**Rhodotorula toruloides RHTO_04109 (S-formylglutathione hydrolase) [M7WH87]**

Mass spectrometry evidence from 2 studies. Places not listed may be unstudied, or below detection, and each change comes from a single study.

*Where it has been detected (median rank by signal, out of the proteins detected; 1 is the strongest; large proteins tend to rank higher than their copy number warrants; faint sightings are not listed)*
cultured cells [#860 of 3000 (2 studies, 640 to 1100)]

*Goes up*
120 h stationary phase vs 48 h exponential phase [Rhodotorula toruloides cells grown on xylose in batch bioreactors]: 1.5x (n=3)
168 h late stationary phase vs 48 h exponential phase [Rhodotorula toruloides cells grown on xylose in batch bioreactors]: 1.5x (n=3)